Title: Protein content of Nile tilapia sperm from males kept at 28 °C [1-223 of 2681]

Milt was collected from the genital papilla of adult male Nile tilapia held at 28 °C for 120 days, the control temperature in a study of heat stress. Sperm were pelleted by centrifugation, lysed and digested, and proteins were quantified by label-free LC-MS/MS.

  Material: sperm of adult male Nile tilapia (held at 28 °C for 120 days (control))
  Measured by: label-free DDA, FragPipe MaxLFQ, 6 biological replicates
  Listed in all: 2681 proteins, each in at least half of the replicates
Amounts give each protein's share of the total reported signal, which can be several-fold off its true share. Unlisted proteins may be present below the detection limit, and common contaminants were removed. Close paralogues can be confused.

1. tubb4bl – Tubulin beta chain [I3KWI4]: 3.5%
2. A0A669F4P4 – Tubulin alpha chain: 2.9%
3. ube2d2 – Ubiquitin-conjugating enzyme E2D 2 (UBC4/5 homolog, yeast) [A0A669EHH3]: 2.1%
4. A0A669BA92 – Speriolin C-terminal domain-containing protein: 1.9%
5. P62796 – Histone H4: 1.9%
6. A0A669EHM6 – Tubulin/FtsZ GTPase domain-containing protein: 1.9%
7. spp120 – Seminal plasma glycoprotein 120 [A0A669C1L2]: 1.9%
8. A0A669ESI8 – Histone H2A: 1.8%
9. si:dkey-251i10.1 – ADP/ATP translocase [I3J3U8]: 1.8%
10. LOC100712415 – Tubulin, beta 2b [A0A669B055]: 1.5%
11. LOC109198951 – Histone H1 [A0A669B9N6]: 1.4%
12. TMEM43 – Transmembrane protein 43 [A0A669E366]: 1.3%
13. dcn – Decorin [A0A669E6N4]: 1.1%
14. UBB – Ubiquitin B [A0A669CJ08]: 1%
15. H2AZ1 – Histone H2A [A0A669BKP0]: 1%
16. mlf1 – Myeloid leukemia factor 1 [I3JFQ6]: 0.82%
17. A0A669BLF9 – Core Histone H2A/H2B/H3 domain-containing protein: 0.8%
18. cst3 – Zgc:163030 [I3JUQ6]: 0.72%
19. slc25a3a – Solute carrier family 25 member 3 [A0A669F1N8]: 0.7%
20. LOC100706186 – calpain-2 [I3JJX0]: 0.7%
21. LOC100712094 – Prostaglandin D2 synthase b, tandem duplicate 2 [I3KAM8]: 0.69%
22. glud1b – glutamate dehydrogenase [A0A669F794]: 0.59%
23. LOC100702414 – Tubulin beta chain [I3JTH2]: 0.57%
24. hspa8b – Heat shock protein family A (Hsp70) member 8b [A0A669D2M6]: 0.56%
25. syt10 – NADH-cytochrome b5 reductase [I3ITR4]: 0.56%
26. LOC109196675 – Kelch-like protein 10 [I3KJI4]: 0.47%
27. hmgb1a – High mobility group box 1a [I3K4E7]: 0.42%
28. atp5fa1 – ATP synthase subunit alpha [A0A669BYQ8]: 0.41%
29. uchl1 – Ubiquitin carboxyl-terminal hydrolase [A0A669EP51]: 0.41%
30. dynll1 – Dynein light chain [A0A669CIB2]: 0.4%
31. cimap1b – Outer dense fiber protein 3 [I3KC95]: 0.39%
32. pgrmc1 – Membrane-associated progesterone receptor component 1 [I3KL65]: 0.39%
33. atp5po – ATP synthase peripheral stalk subunit OSCP, mitochondrial [I3K590]: 0.35%
34. TUBA4A – Tubulin alpha chain [A0A669BMK7]: 0.35%
35. hacd2 – Very-long-chain (3R)-3-hydroxyacyl-CoA dehydratase [A0A669CLW7]: 0.35%
36. zmpste24 – CAAX prenyl protease [I3J6J9]: 0.35%
37. dnah7 – Dynein axonemal heavy chain 7 [A0A669FAW8]: 0.34%
38. sept3 – Neuronal-specific septin-3 [I3KNK2]: 0.34%
39. atp5pb – ATP synthase subunit b [I3J2J5]: 0.33%
40. LOC100710644 – Septin [A0A669FAG0]: 0.33%
41. hmox2a – heme oxygenase (biliverdin-producing) [I3KHF4]: 0.33%
42. ATP8 – ATP synthase complex subunit 8 [D2KP28]: 0.32%
43. sccpdh – Saccharopine dehydrogenase-like oxidoreductase [I3KKE0]: 0.32%
44. erlin1 – Erlin-1 [A0A669EK41]: 0.32%
45. tekt1 – Tektin [I3JXM0]: 0.32%
46. rps6ka1 – Ribosomal protein S6 kinase [A0A669C804]: 0.32%, detected in 4 of 6
47. cep135 – Centrosomal protein 135 [I3J481]: 0.32%
48. LOC100704245 – Actin beta [A0A669BBL1]: 0.31%
49. srprb – Signal recognition particle receptor subunit beta [A0A669BVA7]: 0.3%
50. hsp90aa1.1 – Heat shock protein 90, alpha (cytosolic), class A member 1, tandem duplicate 1 [A0A669BF71]: 0.3%
51. spata18 – Mitochondria-eating protein [I3J4K8]: 0.3%
52. mycbp – MYC binding protein [I3KMQ3]: 0.29%
53. LOC100710404 – Zgc:153704 [A0A669CKA0]: 0.29%
54. LOC100694867 – Tubulin alpha chain [A0A669C306]: 0.29%
55. tmx2b – Thioredoxin-related transmembrane protein 2b [I3JXY9]: 0.29%
56. LOC100534411 – Actin, alpha cardiac [A0A669B6N5]: 0.29%
57. LOC109194398 – Tubulin alpha chain [A0A669C321]: 0.27%
58. jagn1b – Jagunal homolog 1b [A0A669DWD4]: 0.27%
59. LOC100693141 – ATP synthase subunit beta [A0A669D3C8]: 0.27%
60. kdsr – 3-dehydrosphinganine reductase [I3JTS2]: 0.26%
61. septin6 – Septin [A0A669CWC0]: 0.26%
62. septin7b – Septin [A0A669BS89]: 0.26%
63. LOC102076003 – SUN domain-containing protein 1 [A0A669B0V5]: 0.26%
64. cnp – 2',3'-cyclic-nucleotide 3'-phosphodiesterase [I3IXM1]: 0.25%
65. ywhaba – Tyrosine 3-monooxygenase/tryptophan 5-monooxygenase activation protein, beta polypeptide a [A0A669C4V7]: 0.25%
66. LOC100707400 – High mobility group protein B2 [A0A669AXT7]: 0.25%
67. phb – Prohibitin [I3IX27]: 0.25%
68. ppa1b – Inorganic pyrophosphatase 1b [A0A669D8U9]: 0.24%
69. LOC100708428 – Endoplasmic reticulum chaperone BIP [A0A669F4T0]: 0.24%
70. sfxn1 – Sidoreflexin [A0A669BTZ5]: 0.24%
71. LOC100711368 – IF rod domain-containing protein [I3JS45]: 0.24%
72. LOC100694607 – Cytochrome c1, heme protein, mitochondrial [A0A669DQP1]: 0.24%
73. LOC100690566 – Prohibitin [A0A669BA47]: 0.24%
74. atp5l – ATP synthase subunit g [A0A669EEZ2]: 0.23%
75. COII – Cytochrome c oxidase subunit 2 [D2KP27]: 0.23%
76. tuba5 – Tubulin alpha chain [A0A669F0D4]: 0.23%
77. actb2 – Actin, beta 2 [A0A669D8P5]: 0.23%
78. pibf1 – Progesterone immunomodulatory binding factor 1 [A0A669BY51]: 0.23%
79. atl3 – Atlastin 3 [I3JDB0]: 0.23%
80. vapal – Vesicle-associated membrane protein-associated protein A [I3KQ73]: 0.23%
81. ckba – creatine kinase [I3K3E7]: 0.23%
82. stoml2 – Stomatin-like protein 2, mitochondrial [I3K5R5]: 0.23%
83. acadm – Medium-chain specific acyl-CoA dehydrogenase, mitochondrial [A0A669BBS0]: 0.22%
84. LOC100711554 – Cytochrome b5 type B [A0A669EPC8]: 0.22%
85. angpt4 – Cytochrome c oxidase subunit 6C [A0A669EBY5]: 0.22%
86. calm1b – Calmodulin 1b [A0A669DSJ4]: 0.22%
87. ipo4 – Importin 4 [I3KB44]: 0.22%
88. banf1 – Barrier to autointegration nuclear assembly factor 1 [A0A669CS07]: 0.22%
89. atp5pd – ATP synthase subunit d, mitochondrial [I3J116]: 0.21%
90. hsp90b1 – Endoplasmin [A0A669BCF4]: 0.21%
91. flot1a – Flotillin [A0A669BQK7]: 0.21%
92. tmx1 – Thioredoxin-related transmembrane protein 1 [A0A669EAB3]: 0.21%
93. aco2 – Aconitate hydratase, mitochondrial [A0A669B5M5]: 0.21%
94. tecrb – Very-long-chain enoyl-CoA reductase [A0A669EPF9]: 0.21%
95. RTN4 – Reticulon [A0A669E8U9]: 0.21%
96. eef1a1l2 – Elongation factor 1a [A0A669CP15]: 0.21%
97. nup210 – Nucleoporin 210 [A0A669D7F8]: 0.2%
98. acsl4a – long-chain-fatty-acid--CoA ligase [I3KM06]: 0.2%
99. cox4i1 – Cytochrome c oxidase subunit 4 [A0A669BQZ3]: 0.2%
100. I3K930 – ATPase family AAA domain-containing protein 2: 0.19%
101. atp5f1c – ATP synthase subunit gamma [I3KN96]: 0.19%
102. MDH2 – Malate dehydrogenase [I3KY60]: 0.19%
103. A0A669EYI2 – Histone H1: 0.18%
104. hsp90ab1 – Heat shock protein 90, alpha (cytosolic), class B member 1 [A0A669BBE4]: 0.18%
105. LOC100710678 – Flotillin [A0A669CQC2]: 0.18%
106. lmnl3 – Lamin L3 [A0A669CJF2]: 0.18%
107. LOC100702519 – Keratin, type II cytoskeletal 8 [I3KTF8]: 0.18%
108. A0A669BM84 – Uncharacterized protein: 0.18%
109. zgc:63587 – Zgc:63587 [A0A669CUQ0]: 0.17%
110. LOC100697142 – Cytochrome c oxidase subunit 5A, mitochondrial [A0A669BKC1]: 0.17%
111. hspa8 – Heat shock protein 8 [A0A669B0T1]: 0.17%
112. LOC100534434 – non-specific serine/threonine protein kinase [A0A669FBS5]: 0.17%
113. CKMT1A – Creatine kinase U-type, mitochondrial [A0A669BAC7]: 0.17%
114. LOC100697224 – small monomeric GTPase [A0A669BVF1]: 0.17%
115. rdh14b – Retinol dehydrogenase 14b [A0A669ESZ4]: 0.17%
116. NDUFA4 – Cytochrome c oxidase subunit FA4 [A0A669BIK9]: 0.17%
117. septin4b – Septin [A0A669BPG9]: 0.16%
118. LOC100697434 – ATP synthase peripheral stalk subunit d [A0A669DC94]: 0.16%
119. hadhb – Trifunctional enzyme subunit beta, mitochondrial [A0A669CF56]: 0.15%
120. cep63 – Centrosomal protein 63 [A0A669BQI0]: 0.15%
121. smc1b – Structural maintenance of chromosomes protein [I3KEG0]: 0.15%
122. ran – GTP-binding nuclear protein Ran [A0A669CSQ8]: 0.15%
123. krt8 – Keratin 8 [A0A669BWG1]: 0.15%
124. cfap20 – Cilia and flagella associated protein 20 [A0A669EAN8]: 0.14%
125. got2 – Aspartate aminotransferase [A0A669BW52]: 0.14%
126. LOC100704478 – SEC22 homolog B, vesicle trafficking protein a [I3JAR7]: 0.14%
127. LOC100691663 – 14-3-3 domain-containing protein [I3JIH8]: 0.14%
128. hadhab – Trifunctional enzyme subunit alpha, mitochondrial [A0A669EGE5]: 0.14%
129. COX7A2 – Cytochrome c oxidase subunit 7A2, mitochondrial [I3KR48]: 0.14%
130. atp5pf – ATP synthase peripheral stalk subunit F6, mitochondrial [A0A669ELQ1]: 0.14%
131. zgc:101744 – Receptor expression-enhancing protein [A0A669C887]: 0.13%
132. septin2 – Septin 2 [A0A669ETF2]: 0.13%
133. vcp – Transitional endoplasmic reticulum ATPase [I3K7U2]: 0.13%
134. LOC100695608 – Ubiquinol-cytochrome c reductase core protein 2a [A0A669BKK7]: 0.13%
135. pdia4 – Protein disulfide-isomerase A4 [I3KAI2]: 0.13%
136. HSPE1 – 10 kDa heat shock protein, mitochondrial [A0A669BJ67]: 0.12%
137. LOC100693924 – Calcium-binding mitochondrial carrier protein SCaMC-1 [A0A669DQJ4]: 0.12%
138. uqcrc1 – Mitochondrial-processing peptidase subunit beta [A0A669B7L6]: 0.12%
139. lmnb2 – Lamin B2 [I3JLL0]: 0.12%
140. uqcrfs1 – Cytochrome b-c1 complex subunit Rieske, mitochondrial [I3JW48]: 0.12%
141. LOC100710962 – Casein kinase II subunit beta [A0A669AZ37]: 0.12%
142. st13 – ST13 Hsp70 interacting protein [I3JP42]: 0.12%
143. dlat – Acetyltransferase component of pyruvate dehydrogenase complex [A0A669AVQ6]: 0.12%
144. dnah10 – Dynein axonemal heavy chain 10 [I3K6T1]: 0.12%
145. HBE1 – Hemoglobin subunit epsilon 1 [A0A669EYQ4]: 0.12%
146. LOC100710156 – Tyrosine 3-monooxygenase/tryptophan 5-monooxygenase activation protein, beta polypeptide b [A0A669BIC5]: 0.12%
147. LOC109201896 – Hemoglobin subunit alpha-B [A0A669CKH1]: 0.12%
148. tfam – Transcription factor A, mitochondrial [A0A669BW65]: 0.12%
149. DNAH8 – Dynein axonemal heavy chain 8 [I3KQK5]: 0.11%
150. A0A669BVY0 – Kelch like family member 10: 0.11%
151. vps13a – Vacuolar protein sorting 13 homolog A [I3KCA7]: 0.11%
152. tor1 – Torsin [A0A669BA21]: 0.11%
153. rab10 – small monomeric GTPase [A0A669F7U9]: 0.11%
154. rtn3 – Reticulon [A0A669DB77]: 0.11%
155. atp5mf – ATP synthase membrane subunit f [I3JP87]: 0.11%
156. LOC100708634 – Apolipoprotein A-Ib [I3KIR4]: 0.1%
157. OGDH – 2-oxoglutarate dehydrogenase complex component E1 [A0A669CYW1]: 0.1%
158. LOC100696772 – Nucleoside diphosphate kinase [A0A669C4A3]: 0.1%
159. notum2 – Notum pectinacetylesterase 2 [A0A669DDT5]: 0.1%
160. septin8a – Septin [A0A669BLT7]: 0.1%
161. atp2a2b – Calcium-transporting ATPase [A0A669BYX9]: 0.099%
162. LOC100706113 – NAD(P) transhydrogenase, mitochondrial [I3J6X7]: 0.098%
163. etfa – Electron transfer flavoprotein subunit alpha [A0A669E2N6]: 0.098%
164. focad – Focadhesin [A0A669CK30]: 0.098%, detected in 5 of 6
165. LOC100710142 – Protein NDRG2 [A0A669DEC6]: 0.097%
166. sacm1la – SAC1 like phosphatidylinositide phosphatase a [A0A669C8B5]: 0.097%
167. VDAC3 – Non-selective voltage-gated ion channel VDAC3 [A0A669CCQ6]: 0.097%
168. stip1 – Stress-induced-phosphoprotein 1 [A0A669AY58]: 0.096%
169. pcyox1 – Prenylcysteine oxidase 1 [I3J6N4]: 0.095%
170. nup155 – Nuclear pore complex protein Nup155 [I3K961]: 0.094%
171. LOC100707666 – Ras-related protein Rab-1A [I3JIB1]: 0.093%
172. UQCRB – Cytochrome b-c1 complex subunit 7 [I3J2W0]: 0.093%
173. tsn – Translin [A0A669D7B3]: 0.092%
174. prdx2 – Peroxiredoxin-1 [I3KRS2]: 0.092%
175. tmem205 – Transmembrane protein 205 [I3JMN9]: 0.091%
176. dnai1.2 – Dynein axonemal intermediate chain 1 [A0A669EC01]: 0.091%
177. pdhb – Pyruvate dehydrogenase E1 component subunit beta [A0A669EG16]: 0.09%
178. pla2g7 – Platelet-activating factor acetylhydrolase [A0A669CQJ8]: 0.089%
179. dnajb6a – DnaJ heat shock protein family (Hsp40) member B6a [I3JGL8]: 0.088%
180. LOC100692155 – Serine/threonine-protein phosphatase [I3IYM0]: 0.088%
181. spag6 – Sperm-associated antigen 6 [I3KAL1]: 0.087%
182. vdac2 – Non-selective voltage-gated ion channel VDAC2 [A0A669BZ59]: 0.087%
183. mpx – Myeloid-specific peroxidase [A0A669C5D5]: 0.086%
184. LOC100709338 – Pyruvate dehydrogenase E1 component subunit alpha [A0A669CDD9]: 0.085%
185. vapb – VAMP (vesicle-associated membrane protein)-associated protein B and C [I3JII3]: 0.084%
186. ndufab1b – Acyl carrier protein [I3KF61]: 0.084%
187. mrps24 – Mitochondrial ribosomal protein S24 [I3K007]: 0.084%
188. LOC100689795 – Dihydrolipoyllysine-residue succinyltransferase component of 2-oxoglutarate dehydrogenase complex, mitochondrial [A0A669CDM1]: 0.084%
189. apmap – Adipocyte plasma membrane-associated protein [I3JJA2]: 0.084%
190. ywhae1 – 14-3-3 protein epsilon [A0A669D3P8]: 0.083%
191. RPS3A – Small ribosomal subunit protein eS1 [I3JUT9]: 0.083%
192. ahcy – adenosylhomocysteinase [A0A669BLV8]: 0.082%
193. ropn1l – Ropporin-1-like protein [I3KAV3]: 0.081%
194. slc25a22a – Mitochondrial glutamate carrier 1 [A0A669BSY4]: 0.081%
195. PHB2 – Prohibitin [A0A669B1U3]: 0.081%
196. psma3 – Proteasome subunit alpha type [A0A669C590]: 0.08%
197. sfxn3 – Sidoreflexin [A0A669BYZ4]: 0.08%
198. EEF1A1 – Elongation factor 1-alpha [A0A669BB12]: 0.08%
199. hspd1 – 60 kDa heat shock protein, mitochondrial [I3K867]: 0.08%
200. idh2 – Isocitrate dehydrogenase [A0A669CM66]: 0.08%
201. rsph4a – Radial spoke head component 4A [I3JLG0]: 0.079%
202. sub1b – Activated RNA polymerase II transcriptional coactivator p15 [I3K8U8]: 0.078%
203. sptlc1 – Serine palmitoyltransferase 1 [A0A669BVV0]: 0.078%
204. uqcrq – Cytochrome b-c1 complex subunit 8 [A0A669CR79]: 0.078%
205. bcat2 – Branched-chain-amino-acid aminotransferase [A0A669EX56]: 0.077%
206. septin10 – Septin [A0A669AZQ5]: 0.077%
207. si:ch211-117n7.7 – Si:ch211-117n7.6 [A0A669EW00]: 0.076%
208. tmem53 – Transmembrane protein 53 [I3JR93]: 0.076%
209. tmed10 – Transmembrane p24 trafficking protein 10 [A0A669ED43]: 0.076%
210. pitrm1 – Presequence protease, mitochondrial [A0A669DZX0]: 0.075%
211. I3K528 – H15 domain-containing protein: 0.075%
212. sod2 – Superoxide dismutase [I3K6D5]: 0.075%
213. tegt – Transmembrane BAX inhibitor motif-containing protein 6 [A0A669B561]: 0.075%
214. dldh – Dihydrolipoyl dehydrogenase [A0A669CUF3]: 0.075%
215. spcs3 – Signal peptidase complex subunit 3 [A0A669DBW5]: 0.074%
216. LOC102079767 – DUF4795 domain-containing protein [A0A669EDV5]: 0.074%
217. etfb – Electron transfer flavoprotein subunit beta [A0A669CE72]: 0.074%
218. them4 – Acyl-coenzyme A thioesterase THEM4 [I3JG42]: 0.074%
219. rsph9 – Radial spoke head protein 9 homolog [A0A669BH87]: 0.073%
220. aass – Alpha-aminoadipic semialdehyde synthase, mitochondrial [A0A669B2C6]: 0.073%
221. pdha1 – Pyruvate dehydrogenase E1 subunit alpha 1b [A0A669EZM1]: 0.073%
222. LOC100690603 – RAB1A, member RAS oncogene family b [A0A669AZK7]: 0.072%
223. TMX3 – protein disulfide-isomerase [I3JGI3]: 0.071%

Tubulins, axonemal dynein, tektin and outer dense fiber protein 3 rank near the top, as expected for flagellated cells, alongside abundant core and linker histones from the sperm nucleus. Seminal plasma glycoprotein 120, decorin and prostaglandin D2 synthase are probably seminal fluid proteins carried over with the pellet.